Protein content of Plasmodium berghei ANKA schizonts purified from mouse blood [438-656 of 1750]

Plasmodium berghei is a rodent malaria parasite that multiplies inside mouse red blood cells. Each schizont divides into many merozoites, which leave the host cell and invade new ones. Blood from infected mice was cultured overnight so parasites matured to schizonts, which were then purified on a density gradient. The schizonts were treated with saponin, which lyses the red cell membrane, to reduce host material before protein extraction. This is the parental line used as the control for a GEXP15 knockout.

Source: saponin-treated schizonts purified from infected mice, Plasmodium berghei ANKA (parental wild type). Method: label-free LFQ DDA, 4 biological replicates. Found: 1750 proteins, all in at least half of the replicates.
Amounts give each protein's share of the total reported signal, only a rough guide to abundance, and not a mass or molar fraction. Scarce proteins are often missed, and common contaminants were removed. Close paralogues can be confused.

rank	gene	protein name	amount (%)
438	PBANKA_0111600	Rhoptry protein ROP14, putative	0.029
439	PBANKA_0612200	Asparagine-rich protein	0.029
440	PBANKA_0418300	Protein RER1	0.029
441	PBANKA_0602400	Major facilitator superfamily domain-containing protein, putative	0.029
442	PBANKA_0820300	Protein disulfide isomerase, putative	0.028
443	PBANKA_0614000	CCAAT-box DNA binding protein subunit B	0.028
444	PBANKA_1039700	Cytochrome c oxidase subunit ApiCOX19, putative	0.028
445	PBANKA_0806400	DUF1682 domain-containing protein	0.028
446	PBANKA_0508500	ATP synthase-associated protein, putative	0.028
447	PBANKA_1230100	Ribonuclease, putative	0.028
448	PBANKA_0930700	Uncharacterized protein	0.028
449	PBANKA_1217700	RNA helicase	0.028
450	PBANKA_1454100	ATP-dependent zinc metalloprotease FTSH 1, putative	0.028
451	PBANKA_0100600	Schizont membrane associated cytoadherence protein	0.028
452	PBANKA_1302900	Copper transport protein	0.028
453	PBANKA_0836700	Fam-a protein	0.028
454	PBANKA_0411700	HSP20-like chaperone, putative	0.028
455	PBANKA_0832900	Protein MAM3, putative	0.028
456	PBANKA_1142500	Signal recognition particle receptor subunit alpha, putative	0.027
457	PBANKA_0715300	Uncharacterized protein	0.027
458	PBANKA_1346500	very-long-chain (3R)-3-hydroxyacyl-CoA dehydratase	0.027
459	PBANKA_1342500	Uncharacterized protein	0.027
460	PBANKA_1455700	DUF7641 domain-containing protein	0.027
461	PBANKA_0522700	Tubulin alpha chain	0.027
462	PBANKA_0301000	Repetitive organellar protein, putative	0.027
463	PBANKA_1414100	CDP-diacylglycerol--inositol 3-phosphatidyltransferase	0.027
464	PBANKA_0517800	Sec1 family protein, putative	0.027
465	PBANKA_1141500	SNARE associated Golgi protein, putative	0.026
466	PBANKA_1348000	Transmembrane emp24 domain-containing protein, putative	0.026
467	PBANKA_1407600	60S ribosomal protein L24, putative	0.026
468	PBANKA_1449400	Splicing factor 3B subunit 3, putative	0.026
469	PBANKA_1244600	Phosphoenolpyruvate/phosphate translocator	0.026
470	PBANKA_1443800	Multidrug resistance-associated protein 2	0.026
471	PBANKA_0934300	UDP-galactose transporter, putative	0.026
472	PBANKA_1436100	Heterochromatin protein 1	0.026
473	PBANKA_0104700	Elongation of fatty acids protein	0.026
474	PBANKA_1442400	Uncharacterized protein	0.026
475	TRX2	Thioredoxin 2	0.025
476	PBANKA_0824800	Polyadenylate-binding protein 2, putative	0.025
477	PBANKA_1231000	40S ribosomal protein S11, putative	0.025
478	PBANKA_1453000	Uncharacterized protein	0.025
479	PBANKA_0304400	Merozoite surface protein 4/5	0.025
480	VIT	Vacuolar iron transporter	0.025
481	PBANKA_1422700	Superoxide dismutase	0.025
482	PBANKA_1338900	Glideosome associated protein with multiple membrane spans 1, putative	0.025
483	PBANKA_1108500	Uncharacterized protein	0.025
484	PBANKA_0816700	Cytochrome c oxidase subunit ApiCOX30, putative	0.024
485	PBANKA_0917500	Structural maintenance of chromosomes protein 1, putative	0.024
486	PBANKA_1334600	diacylglycerol kinase (ATP)	0.024
487	PBANKA_1141300	Aminomethyltransferase, mitochondrial	0.024
488	PBANKA_0518200	Succinate dehydrogenase [ubiquinone] flavoprotein subunit, mitochondrial	0.024
489	PBANKA_1205200	BOS complex subunit TMEM147	0.024
490	PBANKA_0316000	Replication factor C subunit 1	0.024
491	PBANKA_1308200	1-acyl-sn-glycerol-3-phosphate acyltransferase, putative	0.024
492	PBANKA_0719400	LETM1-like protein, putative	0.024
493	PBANKA_1136200	ATP synthase-associated protein, putative	0.024
494	PBANKA_1364200	Large ribosomal subunit protein uL22	0.024
495	PBANKA_1328400	Cytochrome c oxidase subunit ApiCOX25, putative	0.024
496	PBANKA_1003100	Pre-mRNA-processing-splicing factor 8, putative	0.024
497	PBANKA_1213000	Transcriptional coactivator ADA2, putative	0.023
498	PBANKA_1237300	Inner membrane complex protein, putative	0.023
499	PBANKA_1440600	VAC14 domain-containing protein, putative	0.023
500	PBANKA_1138300	Calcium load-activated calcium channel	0.023
501	PBANKA_0511800	non-specific serine/threonine protein kinase	0.023
502	PBANKA_0604800	Eukaryotic translation initiation factor 3 subunit C	0.023
503	PBANKA_0417900	Nucleoporin NUP138	0.023
504	PBANKA_0721800	Apical merozoite protein, putative	0.023
505	PBANKA_1105300.1-p1		0.023
506	PBANKA_0209000	Uncharacterized protein	0.023
507	PBANKA_1028400	60S ribosomal protein L10, putative	0.023
508	PBANKA_0938600	non-specific serine/threonine protein kinase	0.022
509	PBANKA_0209900	Nucleoside transporter 4, putative	0.022
510	PBANKA_1205000	Single-strand telomeric DNA-binding protein GBP2, putative	0.022
511	PBANKA_1134700	Uncharacterized protein	0.022
512	PBANKA_0522800	40S ribosomal protein S19, putative	0.022
513	PBANKA_1303500	Cytochrome c oxidase subunit ApiCOX26, putative	0.022
514	PBANKA_0205200	Uncharacterized protein	0.022
515	PBANKA_0707300	histone acetyltransferase	0.022
516	PBANKA_0105200	Polypyrimidine tract-binding protein, putative	0.022
517	PBANKA_1009300	Clathrin light chain	0.022
518	PBANKA_1221200	Large ribosomal subunit protein eL34	0.022
519	PBANKA_0811900	Cytosolic Fe-S cluster assembly factor NBP35, putative	0.021
520	PBANKA_1124900	Oxidoreductase, putative	0.021
521	PBANKA_0414300	Kinetochore protein NUF2, putative	0.021
522	PBANKA_0804700	Uncharacterized protein	0.021
523	PBANKA_1354500	60S ribosomal protein L18-2, putative	0.021
524	PBANKA_0609900	Heat shock protein DNAJ homologue Pfj4, putative	0.021
525	PBANKA_0925600	Uncharacterized protein	0.021
526	PBANKA_1237100	Chorein N-terminal domain-containing protein	0.021
527	PBANKA_0105400	Coatomer alpha subunit, putative	0.021
528	PBANKA_0701100	CRA domain-containing protein, putative	0.021
529	PBANKA_0717800	Ribosomal protein L15	0.021
530	PBANKA_1337400	Nucleoside-diphosphatase, putative	0.021
531	PBANKA_1361600	E1-E2 ATPase, putative	0.021
532	PBANKA_1305000	KS1 protein	0.021
533	PBANKA_1027000	serine C-palmitoyltransferase	0.021
534	PBANKA_1401700	SNARE protein, putative	0.021
535	PBANKA_1209400	Inner membrane complex sub-compartment protein 1	0.021
536	PBANKA_0911800	DnaJ protein, putative	0.02
537	PK4	Eukaryotic translation initiation factor 2-alpha kinase PK4	0.02
538	PBANKA_1206900	Tubulin beta chain	0.02
539	PBANKA_0100200	Uncharacterized protein	0.02
540	PBANKA_1012100	HP12 protein homolog, putative	0.02
541	PBANKA_0802000	Uncharacterized protein	0.02
542	PBANKA_0310600	Uncharacterized protein	0.02
543	PBANKA_1018900	Uncharacterized protein	0.02
544	PBANKA_0901200	Peroxisome assembly protein 22, putative	0.02
545	PBANKA_0615600	Thioredoxin-like protein	0.02
546	LDH	L-lactate dehydrogenase	0.02
547	PBANKA_0522900	Pre-mRNA-splicing helicase BRR2, putative	0.02
548	PBANKA_1201300	Uncharacterized protein	0.02
549	PBANKA_0316800	Erythrocyte membrane associated protein 2	0.02
550	PBANKA_1301300	Trailer hitch homolog	0.02
551	PBANKA_1023800	Uncharacterized protein	0.02
552	PBANKA_0906500	60S ribosomal protein L28, putative	0.02
553	PBANKA_1004800	peptidyl-tRNA hydrolase	0.019
554	PBANKA_1018600	60S ribosomal protein L21, putative	0.019
555	PBANKA_0804600	AAA family ATPase, putative	0.019
556	RPS2	Small ribosomal subunit protein uS2	0.019
557	PBANKA_1215100	Rh5 interacting protein, putative	0.019
558	PBANKA_1206200	histone deacetylase	0.019
559	PBANKA_1328300	ATP-dependent zinc metalloprotease FTSH, putative	0.019
560	PBANKA_1415100	choline-phosphate cytidylyltransferase	0.019
561	PBANKA_1401500	ATP synthase-associated protein, putative	0.019
562	PBANKA_1126000	RING-type E3 ubiquitin transferase	0.019
563	PBANKA_1412900	Uncharacterized protein	0.019
564	PBANKA_1103000	Serine/arginine-rich splicing factor 12, putative	0.019
565	PBANKA_1344100	Myosin F, putative	0.019
566	PBANKA_1119300	ATP synthase-associated protein, putative	0.019
567	PBANKA_0316100	Uncharacterized protein	0.019
568	PBANKA_1409000	ER membrane protein complex subunit 7, putative	0.019
569	PBANKA_0940900	RuvB-like helicase	0.019
570	PBANKA_0416700	Bacterial histone-like protein, putative	0.019
571	PBANKA_1218800	ABC transporter I family member 1, putative	0.019
572	PBANKA_0206000	ATP synthase-associated protein, putative	0.019
573	PBANKA_0410600	60S ribosomal protein L26, putative	0.019
574	PBANKA_1358500	Inner membrane complex protein, putative	0.018
575	PBANKA_0408400	Phosphoglycerate mutase, putative	0.018
576	PBANKA_0501400	Rhoptry neck protein 12	0.018
577	PBANKA_0510000	Uncharacterized protein	0.018
578	PBANKA_0504100.1-p1		0.018
579	PBANKA_0406800	Pre-mRNA-processing factor 19	0.018
580	PBANKA_0714400	non-specific serine/threonine protein kinase	0.018
581	PBANKA_1447000	Cytochrome b5, putative	0.018
582	PBANKA_1017300	t-SNARE coiled-coil homology domain-containing protein	0.018
583	PBANKA_0921700	Autophagy-related protein 23, putative	0.018
584	PBANKA_1308600.1-p1		0.018
585	PBANKA_1456100	40S ribosomal protein S17, putative	0.018
586	PBANKA_0928500	ATP-dependent zinc metalloprotease FTSH, putative	0.018
587	PBANKA_0807100	Stomatin-like protein	0.018
588	PBANKA_0616900	Uncharacterized protein	0.018
589	PBANKA_1300600	Bromodomain protein, putative	0.018
590	PBANKA_0828100	Fumarate hydratase, putative	0.018
591	PBANKA_1449000	Microgamete surface protein MiGS, putative	0.018
592	PBANKA_0102100	Dihydroorotate dehydrogenase (quinone), mitochondrial	0.018
593	PBANKA_1454200	Uncharacterized protein	0.018
594	PBANKA_1438000	cAMP-dependent protein kinase regulatory subunit, putative	0.018
595	PBANKA_0109700	SWIB/MDM2 domain-containing protein, putative	0.017
596	PBANKA_1127300	DNA methyltransferase 1-associated protein 1, putative	0.017
597	PBANKA_0216801	Reticulocyte binding protein, putative	0.017
598	PBANKA_1453100	Sphingomyelin phosphodiesterase, putative	0.017
599	PBANKA_0501051	Fam-a protein	0.017
600	PBANKA_1116700	AP-2 complex subunit alpha, putative	0.017
601	PBANKA_1311500	Phospholipid/glycerol acyltransferase domain-containing protein	0.017
602	PBANKA_1422200	Cation diffusion facilitator family protein, putative	0.017
603	PBANKA_1431100	Uncharacterized protein	0.017
604	PBANKA_1462700	THO complex subunit 2, putative	0.017
605	PBANKA_0910300	guanylate cyclase	0.017
606	PBANKA_1441900	RNA helicase	0.017
607	PBANKA_1409100	Ras-related protein Rab-5B, putative	0.017
608	PBANKA_0933800	Uncharacterized protein	0.017
609	PBANKA_1104800	Actin-like protein, putative	0.017
610	PBANKA_0705200	ATP synthase-associated protein, putative	0.017
611	PBANKA_1422400	Importin subunit beta, putative	0.017
612	PBANKA_0924000	Uncharacterized protein	0.017
613	PBANKA_1135700	CUGBP Elav-like family member 1, putative	0.017
614	PBANKA_0931500	Putative folate transporter 2	0.016
615	PBANKA_0606800	Acyl carrier protein, mitochondrial, putative	0.016
616	PBANKA_1361400	Uncharacterized protein	0.016
617	PBANKA_0619100	40S ribosomal protein S5, putative	0.016
618	PBANKA_0613300	LITAF-like zinc finger protein, putative	0.016
619	PBANKA_1241700	Transmembrane emp24 domain-containing protein, putative	0.016
620	PBANKA_1319200	AP-1 complex subunit gamma, putative	0.016
621	PBANKA_0402100	Spindle pole body protein, putative	0.016
622	PBANKA_0924400	H/ACA ribonucleoprotein complex subunit 2	0.016
623	PBANKA_0520000	pyruvate kinase	0.016
624	PBANKA_MIT01900	Cytochrome b	0.016
625	PBANKA_0616600	ATP synthase F0 subunit a-like protein, putative	0.016
626	PBANKA_0404900	Cytochrome c oxidase subunit ApiCOX35, putative	0.016
627	PBANKA_1428900	Bromodomain protein 2, putative	0.016
628	PBANKA_1427200	Protein phosphatase PPM5	0.016
629	PBANKA_0901400	ATP synthase subunit delta, mitochondrial, putative	0.016
630	PBANKA_1212000	Uncharacterized protein	0.016
631	PBANKA_0912300	Tudor staphylococcal nuclease, putative	0.016
632	PBANKA_1022000	40S ribosomal protein S25	0.016
633	PBANKA_1011500	Zinc finger protein, putative	0.016
634	PBANKA_0715400	ATP synthase-associated protein, putative	0.016
635	PBANKA_1423600	40S ribosomal protein S16, putative	0.016
636	PBANKA_1009400	ER membrane protein complex subunit 4	0.016
637	P12p	Surface protein P12p	0.016
638	PBANKA_1033800	ubiquitinyl hydrolase 1	0.016
639	PBANKA_0404000	DOP1 N-terminal domain-containing protein	0.015
640	PBANKA_1334400	Inorganic anion antiporter, putative	0.015
641	PBANKA_0713000	Uncharacterized protein	0.015
642	GET3	ATPase ASNA1 homolog	0.015
643	PBANKA_1109700	KHDC4/BBP-like KH-domain type I domain-containing protein	0.015
644	PBANKA_1455100	Replication factor C subunit 4, putative	0.015
645	PBANKA_0827900	Uncharacterized protein	0.015
646	PBANKA_1014900	Coatomer subunit beta, putative	0.015
647	PBANKA_0719100	Uncharacterized protein	0.015
648	PBANKA_0306800	RNA helicase	0.015
649	PBANKA_1219400	Protein SCO1, putative	0.015
650	PBANKA_0307000	60S ribosomal protein L37ae, putative	0.015
651	PBANKA_0709400	Uncharacterized protein	0.015
652	PBANKA_0917100	Serpentine receptor, putative	0.015
653	SHLP1	Shewanella-like protein phosphatase 1	0.015
654	PBANKA_1344300	Chromatin assembly factor 1 subunit B, putative	0.015
655	PBANKA_1020900	RING-type E3 ubiquitin transferase	0.015
656	PBANKA_0105600	Eukaryotic translation initiation factor 5B	0.015